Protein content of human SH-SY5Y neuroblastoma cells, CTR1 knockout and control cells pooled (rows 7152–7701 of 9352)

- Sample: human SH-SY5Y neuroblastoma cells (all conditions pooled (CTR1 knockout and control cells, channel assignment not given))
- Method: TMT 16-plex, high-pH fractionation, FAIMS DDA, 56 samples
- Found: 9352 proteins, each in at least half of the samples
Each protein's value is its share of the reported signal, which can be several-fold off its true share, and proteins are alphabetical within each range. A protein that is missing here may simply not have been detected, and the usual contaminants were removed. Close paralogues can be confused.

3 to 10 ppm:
ACADS (Short-chain specific acyl-CoA dehydrogenase, mitochondrial); ACP6 (Lysophosphatidic acid phosphatase type 6); ADAMTS19 (A disintegrin and metalloproteinase with thrombospondin motifs 19); ADAMTS4 (A disintegrin and metalloproteinase with thrombospondin motifs 4); ADCK1 (AarF domain-containing protein kinase 1); ADCY7 (Adenylate cyclase type 7); ADGRE5 (Adhesion G protein-coupled receptor E5); ADISSP (Adipose-secreted signaling protein); AGGF1 (Angiogenic factor with G patch and FHA domains 1); AGRN (Agrin); AHI1 (Jouberin); AKAP4 (A-kinase anchor protein 4); AKR1B15 (Aldo-keto reductase family 1 member B15); AKTIP (AKT-interacting protein); ALG12 (Dol-P-Man:Man(7)GlcNAc(2)-PP-Dol alpha-1,6-mannosyltransferase); ALG14 (UDP-N-acetylglucosamine transferase subunit ALG14); ALG3 (Dol-P-Man:Man(5)GlcNAc(2)-PP-Dol alpha-1,3-mannosyltransferase); ALKBH6 (Probable RNA/DNA demethylase ALKBH6); ALKBH7 (Alpha-ketoglutarate-dependent dioxygenase alkB homolog 7, mitochondrial); AMD1 (S-adenosylmethionine decarboxylase proenzyme); ANAPC13 (Anaphase-promoting complex subunit 13); ANKRD13B (Ankyrin repeat domain-containing protein 13B); ANKRD16 (Ankyrin repeat domain-containing protein 16); ANKRD46 (Ankyrin repeat domain-containing protein 46); AP1S3 (AP-1 complex subunit sigma-3); AP5M1 (AP-5 complex subunit mu-1); AP5S1 (AP-5 complex subunit sigma-1).
APBA3 (Amyloid-beta A4 precursor protein-binding family A member 3); APH1A (Gamma-secretase subunit APH-1A); ARHGAP36 (Rho GTPase-activating protein 36); ARHGEF10L (Rho guanine nucleotide exchange factor 10-like protein); ARL15 (ADP-ribosylation factor-like protein 15); ARL5A (ADP-ribosylation factor-like protein 5A); ARMC5 (Armadillo repeat-containing protein 5); ASIC1 (Acid-sensing ion channel 1); ASXL1 (Polycomb group protein ASXL1); ATG10 (Ubiquitin-like-conjugating enzyme ATG10); ATP6V1G2 (V-type proton ATPase subunit G 2); ATXN7 (Ataxin-7); B3GALT6 (Beta-1,3-galactosyltransferase 6); B3GNTL1 (Queuosine-tRNA galactosyltransferase); B4GALT1 (Beta-1,4-galactosyltransferase 1); BAK1 (Bcl-2 homologous antagonist/killer); BBLN (Bublin coiled-coil protein); BBS1 (BBSome complex member BBS1); BBS9 (Protein PTHB1); BCL2 (Apoptosis regulator Bcl-2); BCL7B (B-cell CLL/lymphoma 7 protein family member B); BCL9L (B-cell CLL/lymphoma 9-like protein); BDP1 (Transcription factor TFIIIB component B'' homolog); BEGAIN (Brain-enriched guanylate kinase-associated protein); BLTP1 (Bridge-like lipid transfer protein family member 1); BMAL1 (Basic helix-loop-helix ARNT-like protein 1); BRPF3 (Bromodomain and PHD finger-containing protein 3).
BTBD1 (BTB/POZ domain-containing protein 1); BTBD10 (BTB/POZ domain-containing protein 10); BTG3 (Protein BTG3); C14orf119 (Uncharacterized protein C14orf119); C14orf93 (Uncharacterized protein C14orf93); C15orf40 (UPF0235 protein C15orf40); C2CD2 (C2 domain-containing protein 2); C2orf68 (UPF0561 protein C2orf68); C3 (Complement C3); C3orf33 (Protein C3orf33); C9orf40 (Uncharacterized protein C9orf40); CABLES1 (CDK5 and ABL1 enzyme substrate 1); CABLES2 (CDK5 and ABL1 enzyme substrate 2); CAPN15 (Calpain-15); CARD8 (Caspase recruitment domain-containing protein 8); CARMIL2 (Capping protein, Arp2/3 and myosin-I linker protein 2); CBR4 (3-oxoacyl-[acyl-carrier-protein] reductase); CC2D2A (Coiled-coil and C2 domain-containing protein 2A); CCDC126 (Coiled-coil domain-containing protein 126); CCDC138 (Coiled-coil domain-containing protein 138); CCDC28A (Coiled-coil domain-containing protein 28A); CCDC32 (Coiled-coil domain-containing protein 32); CCNDBP1 (Cyclin-D1-binding protein 1); CCSAP (Centriole, cilia and spindle-associated protein); CD200 (OX-2 membrane glycoprotein); CD248 (Endosialin); CD302 (CD302 antigen).
CD58 (Lymphocyte function-associated antigen 3); CDC25A (M-phase inducer phosphatase 1); CDC6 (Cell division control protein 6 homolog); CDC7 (Cell division cycle 7-related protein kinase); CDCA3 (Cell division cycle-associated protein 3); CDH4 (Cadherin-4); CDK11A (Cyclin-dependent kinase 11A); CDK14 (Cyclin-dependent kinase 14); CDKN1C (Cyclin-dependent kinase inhibitor 1C); CDPF1 (Cysteine-rich DPF motif domain-containing protein 1); CEP162 (Centrosomal protein of 162 kDa); CEP57 (Centrosomal protein of 57 kDa); CEP63 (Centrosomal protein of 63 kDa); CERS1 (Ceramide synthase 1); CFAP410 (Cilia- and flagella-associated protein 410); CGREF1 (Cell growth regulator with EF hand domain protein 1); CHST3 (Carbohydrate sulfotransferase 3); CLK4 (Dual specificity protein kinase CLK4); CLOCK (Circadian locomoter output cycles protein kaput); CMTM3 (CKLF-like MARVEL transmembrane domain-containing protein 3); CMTM4 (CKLF-like MARVEL transmembrane domain-containing protein 4); CNTN4 (Contactin-4); CNTRL (Centriolin); COBLL1 (Cordon-bleu protein-like 1); COL4A2 (Collagen alpha-2(IV) chain); COQ10B (Coenzyme Q-binding protein COQ10 homolog B, mitochondrial); CPEB2 (Cytoplasmic polyadenylation element-binding protein 2).
CPXM1 (Probable carboxypeptidase X1); CRTC1 (CREB-regulated transcription coactivator 1); CRYL1 (Lambda-crystallin homolog); CSNK1G2 (Casein kinase I isoform gamma-2); CSNK1G3 (Casein kinase I isoform gamma-3); CST3 (Cystatin-C); CSTPP1 (Centriolar satellite-associated tubulin polyglutamylase complex regulator 1); CTDNEP1 (CTD nuclear envelope phosphatase 1); CTDSP1 (Carboxy-terminal domain RNA polymerase II polypeptide A small phosphatase 1); CTDSPL (CTD small phosphatase-like protein); CYP2J2 (Cytochrome P450 2J2); CYTH3 (Cytohesin-3); DBF4 (Protein DBF4 homolog A); DCBLD2 (Discoidin, CUB and LCCL domain-containing protein 2); DEGS1 (Sphingolipid delta(4)-desaturase DES1); DENND5A (DENN domain-containing protein 5A); DEPDC1B (DEP domain-containing protein 1B); DMTN (Dematin); DNMT3B (DNA (cytosine-5)-methyltransferase 3B); DOCK8 (Dedicator of cytokinesis protein 8); DOLPP1 (Dolichyldiphosphatase 1); DPF1 (Zinc finger protein neuro-d4); DTWD1 (tRNA-uridine aminocarboxypropyltransferase 1); DUSP4 (Dual specificity protein phosphatase 4); DYRK1B (Dual specificity tyrosine-phosphorylation-regulated kinase 1B); E2F6 (Transcription factor E2F6); E4F1 (Transcription factor E4F1).
EBAG9 (Receptor-binding cancer antigen expressed on SiSo cells); ECEL1 (Endothelin-converting enzyme-like 1); EEF1AKMT1 (EEF1A lysine methyltransferase 1); EFCAB7 (EF-hand calcium-binding domain-containing protein 7); EFR3B (Protein EFR3 homolog B); EMB (Embigin); ENC1 (Ectoderm-neural cortex protein 1); ENOSF1 (Mitochondrial enolase superfamily member 1); ENTPD4 (Ectonucleoside triphosphate diphosphohydrolase 4); ERCC6 (DNA excision repair protein ERCC-6); ERF (ETS domain-containing transcription factor ERF); ERN1 (Serine/threonine-protein kinase/endoribonuclease IRE1); ESRRA (Steroid hormone receptor ERR1); ETV3 (ETS translocation variant 3); EURL (Protein EURL homolog); EVL (Ena/VASP-like protein); EXT1 (Exostosin-1); FAM161A (Protein FAM161A); FAM163A (Protein FAM163A); FAM185A (Protein FAM185A); FAM200A (Protein FAM200A); FAM241B (Protein FAM241B); FAM50B (Protein FAM50B); FAM89A (Protein FAM89A); FAM98C (Protein FAM98C); FANCE (Fanconi anemia group E protein); FANCF (Fanconi anemia group F protein).
FANCL (E3 ubiquitin-protein ligase FANCL); FBN1 (Fibrillin-1); FBXL12 (F-box/LRR-repeat protein 12); FBXL15 (F-box/LRR-repeat protein 15); FBXL4 (F-box/LRR-repeat protein 4); FBXL6 (F-box/LRR-repeat protein 6); FBXL7 (F-box/LRR-repeat protein 7); FBXW8 (F-box/WD repeat-containing protein 8); FCGRT (IgG receptor FcRn large subunit p51); FDX2 (Ferredoxin-2, mitochondrial); FGFR1 (Fibroblast growth factor receptor 1); FIZ1 (Flt3-interacting zinc finger protein 1); FOXJ3 (Forkhead box protein J3); FYN (Tyrosine-protein kinase Fyn); FZR1 (Fizzy-related protein homolog); G2E3 (G2/M phase-specific E3 ubiquitin-protein ligase); GALNT13 (Polypeptide N-acetylgalactosaminyltransferase 13); GALNT14 (Polypeptide N-acetylgalactosaminyltransferase 14); GANC (Neutral alpha-glucosidase C); GAS2L3 (GAS2-like protein 3); GATA4 (Transcription factor GATA-4); GGNBP2 (Gametogenetin-binding protein 2); GLCE (D-glucuronyl C5-epimerase); GNG8 (Guanine nucleotide-binding protein G(I)/G(S)/G(O) subunit gamma-8); GNPTAB (N-acetylglucosamine-1-phosphotransferase subunits alpha/beta); GNPTG (N-acetylglucosamine-1-phosphotransferase subunit gamma); GPAT3 (Glycerol-3-phosphate acyltransferase 3).
GPBP1L1 (Vasculin-like protein 1); GPN3 (GPN-loop GTPase 3); GPR155 (Lysosomal cholesterol signaling protein); GPR161 (G-protein coupled receptor 161); GPX8 (Probable glutathione peroxidase 8); GTF3C6 (General transcription factor 3C polypeptide 6); HAND1 (Heart- and neural crest derivatives-expressed protein 1); HDAC5 (Histone deacetylase 5); HDDC3 (Guanosine-3',5'-bis(diphosphate) 3'-pyrophosphohydrolase MESH1); HELB (DNA helicase B); HERPUD2 (Homocysteine-responsive endoplasmic reticulum-resident ubiquitin-like domain member 2 protein); HIPK1 (Homeodomain-interacting protein kinase 1); HOMEZ (Homeobox and leucine zipper protein Homez); HOXC4 (Homeobox protein Hox-C4); HOXD8 (Homeobox protein Hox-D8); HOXD9 (Homeobox protein Hox-D9); HPS1 (BLOC-3 complex member HPS1); HSP90AA2P (Heat shock protein HSP 90-alpha A2); HTD2 (Hydroxyacyl-thioester dehydratase type 2, mitochondrial); ICA1L (Islet cell autoantigen 1-like protein); IDS (Iduronate 2-sulfatase); IDUA (Alpha-L-iduronidase); IFT46 (Intraflagellar transport protein 46 homolog); IGSF9 (Protein turtle homolog A); INO80B (INO80 complex subunit B); INO80E (INO80 complex subunit E); INSIG2 (Insulin-induced gene 2 protein).
IP6K2 (Inositol hexakisphosphate kinase 2); ITM2B (Integral membrane protein 2B); ITPKC (Inositol-trisphosphate 3-kinase C); JARID2 (Protein Jumonji); JMJD7 (Bifunctional peptidase and (3S)-lysyl hydroxylase JMJD7); JMJD8 (JmjC domain-containing protein 8); JTB (Protein JTB); KCTD18 (BTB/POZ domain-containing protein KCTD18); KCTD2 (BTB/POZ domain-containing protein KCTD2); KHK (Ketohexokinase); KIAA1217 (Sickle tail protein homolog); KIAA1586 (E3 SUMO-protein ligase KIAA1586); KIAA1958 (Uncharacterized protein KIAA1958); KLF13 (Krueppel-like factor 13); KLHL18 (Kelch-like protein 18); KMT2E (Inactive histone-lysine N-methyltransferase 2E); KMT5B (Histone-lysine N-methyltransferase KMT5B); KMT5C (Histone-lysine N-methyltransferase KMT5C); L1CAM (Neural cell adhesion molecule L1); L3MBTL4 (Lethal(3)malignant brain tumor-like protein 4); LAGE3 (EKC/KEOPS complex subunit LAGE3); LCMT2 (tRNA wybutosine-synthesizing protein 4); LCORL (Ligand-dependent nuclear receptor corepressor-like protein); LDLRAP1 (Low density lipoprotein receptor adapter protein 1); LEPR (Leptin receptor); LMBR1 (Limb region 1 protein homolog); LRIG2 (Leucine-rich repeats and immunoglobulin-like domains protein 2).
LRP8 (Low-density lipoprotein receptor-related protein 8); LSM1 (U6 snRNA-associated Sm-like protein LSm1); LTO1 (Protein LTO1 homolog); LUM (Lumican); LYST (Lysosomal-trafficking regulator); MAGEH1 (Melanoma-associated antigen H1); MAN2A2 (Alpha-mannosidase 2x); MAN2B2 (Epididymis-specific alpha-mannosidase); MAPK9 (Mitogen-activated protein kinase 9); MAPKAPK5 (MAP kinase-activated protein kinase 5); MAPKBP1 (Mitogen-activated protein kinase-binding protein 1); MB21D2 (Nucleotidyltransferase MB21D2); MCFD2 (Multiple coagulation factor deficiency protein 2); MCM9 (DNA helicase MCM9); MCUB (Calcium uniporter regulatory subunit MCUb, mitochondrial); MED19 (Mediator of RNA polymerase II transcription subunit 19); MED9 (Mediator of RNA polymerase II transcription subunit 9); MERTK (Tyrosine-protein kinase Mer); METTL18 (Histidine protein methyltransferase 1 homolog); METTL6 (tRNA N(3)-cytidine methyltransferase METTL6); METTL8 (tRNA N(3)-cytidine methyltransferase METTL8, mitochondrial); MFSD4B (Sodium-dependent glucose transporter 1); MGAT4B (Alpha-1,3-mannosyl-glycoprotein 4-beta-N-acetylglucosaminyltransferase B); MIB2 (E3 ubiquitin-protein ligase MIB2); MICALL2 (MICAL-like protein 2); MINK1 (Misshapen-like kinase 1); MKNK1 (MAP kinase-interacting serine/threonine-protein kinase 1).
MLLT3 (Protein AF-9); MLXIP (MLX-interacting protein); MMACHC (Cyanocobalamin reductase / alkylcobalamin dealkylase); MNT (Max-binding protein MNT); MOCS1 (Molybdenum cofactor biosynthesis protein 1); MOSPD1 (Motile sperm domain-containing protein 1); MPC1 (Mitochondrial pyruvate carrier 1); MPND (MPN domain-containing protein); MT-CO1 (Cytochrome c oxidase subunit 1); MTBP (Mdm2-binding protein); MTMR8 (Phosphatidylinositol-3,5-bisphosphate 3-phosphatase MTMR8); MTO1 (5-taurinomethyluridine-[tRNA] synthase subunit MTO1, mitochondrial); MUS81 (Structure-specific endonuclease subunit MUS81); MUTYH (Adenine DNA glycosylase); MVB12B (Multivesicular body subunit 12B); MXI1 (Max-interacting protein 1); MYH14 (Myosin-14); MYSM1 (Deubiquitinase MYSM1); MZT1 (Mitotic-spindle organizing protein 1); NAPB (Beta-soluble NSF attachment protein); NAV1 (Neuron navigator 1); NBR1 (Next to BRCA1 gene 1 protein); NCOA4 (Nuclear receptor coactivator 4); NDOR1 (NADPH-dependent diflavin oxidoreductase 1); NDUFAF6 (NADH dehydrogenase (ubiquinone) complex I, assembly factor 6); NEFH (Neurofilament heavy polypeptide); NEK4 (Serine/threonine-protein kinase Nek4).
NET1 (Neuroepithelial cell-transforming gene 1 protein); NFIL3 (Nuclear factor interleukin-3-regulated protein); NFKBIL1 (NF-kappa-B inhibitor-like protein 1); NFYB (Nuclear transcription factor Y subunit beta); NID1 (Nidogen-1); NPL (N-acetylneuraminate lyase); NR2C2AP (Nuclear receptor 2C2-associated protein); NUDT11 (Diphosphoinositol polyphosphate phosphohydrolase 3-beta); NUDT8 (Mitochondrial coenzyme A diphosphatase NUDT8); OGDHL (2-oxoglutarate dehydrogenase-like, mitochondrial); OPA3 (Optic atrophy 3 protein); OXLD1 (Oxidoreductase-like domain-containing protein 1); PABIR2 (PABIR family member 2); PALMD (Palmdelphin); PARD6B (Partitioning defective 6 homolog beta); PARP16 (Protein mono-ADP-ribosyltransferase PARP16); PCSK1N (ProSAAS); PCYT1B (Choline-phosphate cytidylyltransferase B); PDLIM2 (PDZ and LIM domain protein 2); PELI1 (E3 ubiquitin-protein ligase pellino homolog 1); PEX13 (Peroxisomal membrane protein PEX13); PGAP4 (GPI-N-acetylgalactosamine transferase PGAP4); PGPEP1 (Pyroglutamyl-peptidase 1); PHACTR2 (Phosphatase and actin regulator 2); PHLPP1 (PH domain leucine-rich repeat-containing protein phosphatase 1); PI4K2B (Phosphatidylinositol 4-kinase type 2-beta); PIGQ (Phosphatidylinositol N-acetylglucosaminyltransferase subunit Q).
PIP4P2 (Type 2 phosphatidylinositol 4,5-bisphosphate 4-phosphatase); PJA1 (E3 ubiquitin-protein ligase Praja-1); PKIG (cAMP-dependent protein kinase inhibitor gamma); PKLR (Pyruvate kinase PKLR); PKMYT1 (Membrane-associated tyrosine- and threonine-specific cdc2-inhibitory kinase); PLA2G12A (Group XIIA secretory phospholipase A2); PNMA8C (Paraneoplastic antigen-like protein 8C); POC1A (POC1 centriolar protein homolog A); POLR3G (DNA-directed RNA polymerase III subunit RPC7); POMT2 (Protein O-mannosyl-transferase 2); PPIP5K1 (Inositol hexakisphosphate and diphosphoinositol-pentakisphosphate kinase 1); PPP1R16A (Protein phosphatase 1 regulatory subunit 16A); PPP1R3F (Protein phosphatase 1 regulatory subunit 3F); PRELID1 (PRELI domain-containing protein 1, mitochondrial); PRELID3B (PRELI domain containing protein 3B); PROSER1 (Proline and serine-rich protein 1); PRPH (Peripherin); PTGS1 (Prostaglandin G/H synthase 1); PTP4A1 (Protein tyrosine phosphatase type IVA 1); PTPDC1 (Protein tyrosine phosphatase domain-containing protein 1); PTPRU (Receptor-type tyrosine-protein phosphatase U); PWWP3A (PWWP domain-containing DNA repair factor 3A); PXMP4 (Peroxisomal membrane protein 4); PYGO2 (Pygopus homolog 2); R3HDM4 (R3H domain-containing protein 4); RAC3 (Ras-related C3 botulinum toxin substrate 3); RAD51AP1 (RAD51-associated protein 1).
RAD51C (DNA repair protein RAD51 homolog 3); RAD54L (DNA repair and recombination protein RAD54-like); RADIL (Ras-associating and dilute domain-containing protein); RAP1A (Ras-related protein Rap-1A); RARA (Retinoic acid receptor alpha); RASSF7 (Ras association domain-containing protein 7); RBL2 (Retinoblastoma-like protein 2); RBM23 (Probable RNA-binding protein 23); RBM24 (RNA-binding protein 24); RCE1 (CAAX prenyl protease 2); RCN3 (Reticulocalbin-3); RECK (Reversion-inducing cysteine-rich protein with Kazal motifs); REEP6 (Receptor expression-enhancing protein 6); RELN (Reelin); REX1BD (Required for excision 1-B domain-containing protein); RFK (Riboflavin kinase); RFXANK (DNA-binding protein RFXANK); RFXAP (Regulatory factor X-associated protein); RHBDD1 (Rhomboid-related protein 4); RHBDF2 (Inactive rhomboid protein 2); RNF138 (E3 ubiquitin-protein ligase RNF138); RNF167 (E3 ubiquitin-protein ligase RNF167); RNFT2 (E3 ubiquitin-protein ligase RNFT2); RTL8A (Retrotransposon Gag-like protein 8A); RWDD3 (RWD domain-containing protein 3); S100B (Protein S100-B); SAPCD2 (Suppressor APC domain-containing protein 2).
SCLT1 (Sodium channel and clathrin linker 1); SDC1 (Syndecan-1); SDC2 (Syndecan-2); SEC22A (Vesicle-trafficking protein SEC22a); SELENOI (Ethanolaminephosphotransferase 1); SELENOM (Selenoprotein M); SELENON (Selenoprotein N); SENP8 (Sentrin-specific protease 8); SEPTIN4 (Septin-4); SERINC1 (Serine incorporator 1); SETD5 (Histone-lysine N-methyltransferase SETD5); SFRP1 (Secreted frizzled-related protein 1); SHFL (Shiftless antiviral inhibitor of ribosomal frameshifting protein); SIPA1L2 (Signal-induced proliferation-associated 1-like protein 2); SIX3 (Homeobox protein SIX3); SIX5 (Homeobox protein SIX5); SLC15A4 (Solute carrier family 15 member 4); SLC17A5 (Sialin); SLC25A30 (Kidney mitochondrial carrier protein 1); SLC27A6 (Long-chain fatty acid transport protein 6); SLC35A1 (CMP-sialic acid transporter); SLC35A2 (UDP-galactose translocator); SLC35F2 (Solute carrier family 35 member F2); SLC39A3 (Zinc transporter ZIP3); SLC44A2 (Choline transporter-like protein 2); SLC4A8 (Electroneutral sodium bicarbonate exchanger 1); SLC66A2 (Solute carrier family 66 member 2).
SLC6A15 (Sodium-dependent neutral amino acid transporter B(0)AT2); SLC6A6 (Sodium- and chloride-dependent taurine transporter); SLCO4A1 (Solute carrier organic anion transporter family member 4A1); SLX4IP (Protein SLX4IP); SMAD3 (Mothers against decapentaplegic homolog 3); SMO (Protein smoothened); SMPD2 (Sphingomyelin phosphodiesterase 2); SMYD4 (Protein-lysine N-methyltransferase SMYD4); SNRK (SNF-related serine/threonine-protein kinase); SNX21 (Sorting nexin-21); SNX24 (Sorting nexin-24); SNX33 (Sorting nexin-33); SOX9 (Transcription factor SOX-9); SPARC (SPARC); SPATA2 (Spermatogenesis-associated protein 2); SPCS1 (Signal peptidase complex subunit 1); SPHK2 (Sphingosine kinase 2); SPIN3 (Spindlin-3); SPNS1 (Protein spinster homolog 1); SPRTN (DNA-dependent metalloprotease SPRTN); SRD5A3 (Polyprenal reductase); SRSF8 (Serine/arginine-rich splicing factor 8); SSH3 (Protein phosphatase Slingshot homolog 3); ST3GAL4 (CMP-N-acetylneuraminate-beta-galactosamide-alpha-2,3-sialyltransferase 4); ST6GAL1 (Beta-galactoside alpha-2,6-sialyltransferase 1); STAC (SH3 and cysteine-rich domain-containing protein); STIL (SCL-interrupting locus protein).
STK11 (Serine/threonine-protein kinase STK11); STK16 (Serine/threonine-protein kinase 16); STK17A (Serine/threonine-protein kinase 17A); STK25 (Serine/threonine-protein kinase 25); STK33 (Serine/threonine-protein kinase 33); STON1 (Stonin-1); STX1B (Syntaxin-1B); SUFU (Suppressor of fused homolog); SUPT3H (Transcription initiation protein SPT3 homolog); SYT2 (Synaptotagmin-2); SYTL4 (Synaptotagmin-like protein 4); TAF8 (Transcription initiation factor TFIID subunit 8); TAF9B (Transcription initiation factor TFIID subunit 9B); TBX20 (T-box transcription factor TBX20); TCEAL7 (Transcription elongation factor A protein-like 7); TCTN3 (Tectonic-3); TEAD2 (Transcriptional enhancer factor TEF-4); TENT4A (Terminal nucleotidyltransferase 4A); TEX30 (Testis-expressed protein 30); TFDP2 (Transcription factor Dp-2); TFPT (TCF3 fusion partner); TGFB1 (Transforming growth factor beta-1 proprotein); TICAM1 (TIR domain-containing adapter molecule 1); TIMP3 (Metalloproteinase inhibitor 3); TMCO3 (Transmembrane and coiled-coil domain-containing protein 3); TMCO6 (Transmembrane and coiled-coil domain-containing protein 6); TMEM119 (Transmembrane protein 119).
TMEM126B (Complex I assembly factor TMEM126B, mitochondrial); TMEM127 (Transmembrane protein 127); TMEM134 (Transmembrane protein 134); TMEM135 (Transmembrane protein 135); TMEM141 (Transmembrane protein 141); TMEM147 (BOS complex subunit TMEM147); TMEM14C (Transmembrane protein 14C); TMEM161A (Transmembrane protein 161A); TMEM164 (Transmembrane protein 164); TMEM169 (Transmembrane protein 169); TMEM186 (Transmembrane protein 186); TMEM229A (Transmembrane protein 229A); TMEM38B (Trimeric intracellular cation channel type B); TMEM9B (Transmembrane protein 9B); TMPPE (Transmembrane protein with metallophosphoesterase domain); TMUB2 (Transmembrane and ubiquitin-like domain-containing protein 2); TOPORS (E3 ubiquitin-protein ligase Topors); TRAF4 (TNF receptor-associated factor 4); TRAF7 (E3 ubiquitin-protein ligase TRAF7); TRAK1 (Trafficking kinesin-binding protein 1); TROAP (Tastin); TSC22D3 (TSC22 domain family protein 3); TSPAN31 (Tetraspanin-31); TSPAN9 (Tetraspanin-9); TTBK2 (Tau-tubulin kinase 2); TTC7B (Tetratricopeptide repeat protein 7B); TTC9 (Tetratricopeptide repeat protein 9A).
TUB (Tubby protein homolog); TUBAL3 (Tubulin alpha chain-like 3); TUBD1 (Tubulin delta chain); TULP3 (Tubby-related protein 3); TUSC1 (Tumor suppressor candidate gene 1 protein); TUSC2 (Tumor suppressor candidate 2); TVP23C (Golgi apparatus membrane protein TVP23 homolog C); TWSG1 (Twisted gastrulation protein homolog 1); TYSND1 (Peroxisomal leader peptide-processing protease); UBE2D4 (Ubiquitin-conjugating enzyme E2 D4); UBE3D (E3 ubiquitin-protein ligase E3D); UBOX5 (RING finger protein 37); ULK1 (Serine/threonine-protein kinase ULK1); ULK4 (Serine/threonine-protein kinase ULK4); UMAD1 (UBAP1-MVB12-associated (UMA)-domain containing protein 1); UNKL (Putative E3 ubiquitin-protein ligase UNKL); UPRT (Uracil phosphoribosyltransferase homolog); UQCC3 (Ubiquinol-cytochrome-c reductase complex assembly factor 3); USB1 (U6 snRNA phosphodiesterase 1); USP30 (Ubiquitin carboxyl-terminal hydrolase 30); USP37 (Ubiquitin carboxyl-terminal hydrolase 37); VAMP4 (Vesicle-associated membrane protein 4); VANGL1 (Vang-like protein 1); VASN (Vasorin); WWOX (WW domain-containing oxidoreductase); XPA (DNA repair protein complementing XP-A cells); XRCC3 (DNA repair protein XRCC3).
YAE1 (Protein YAE1 homolog); YIPF6 (Protein YIPF6); ZBTB24 (Zinc finger and BTB domain-containing protein 24); ZBTB41 (Zinc finger and BTB domain-containing protein 41); ZBTB43 (Zinc finger and BTB domain-containing protein 43); ZBTB47 (Zinc finger and BTB domain-containing protein 47); ZC3H6 (Zinc finger CCCH domain-containing protein 6); ZCCHC14 (Zinc finger CCHC domain-containing protein 14); ZFAT (Zinc finger protein ZFAT); ZFP3 (Zinc finger protein 3 homolog); ZFYVE27 (Protrudin); ZNF121 (Zinc finger protein 121); ZNF189 (Zinc finger protein 189); ZNF254 (Zinc finger protein 254); ZNF275 (Zinc finger protein 275); ZNF302 (Zinc finger protein 302); ZNF317 (Zinc finger protein 317); ZNF362 (Zinc finger protein 362); ZNF417 (Zinc finger protein 417); ZNF428 (Zinc finger protein 428); ZNF446 (Zinc finger protein 446); ZNF460 (Zinc finger protein 460); ZNF561 (Zinc finger protein 561); ZNF580 (Zinc finger protein 580); ZNF595 (Zinc finger protein 595); ZNF653 (Zinc finger protein 653); ZNF691 (Zinc finger protein 691).
ZNF696 (Zinc finger protein 696); ZNF711 (Zinc finger protein 711); ZNF771 (Zinc finger protein 771); ZNF865 (Zinc finger protein 865); ZNF91 (Zinc finger protein 91); ZNF93 (Zinc finger protein 93); ZNHIT1 (Zinc finger HIT domain-containing protein 1); ZRSR2 (U2 small nuclear ribonucleoprotein auxiliary factor 35 kDa subunit-related protein 2); ZSCAN21 (Zinc finger and SCAN domain-containing protein 21); ZSCAN29 (Zinc finger and SCAN domain-containing protein 29).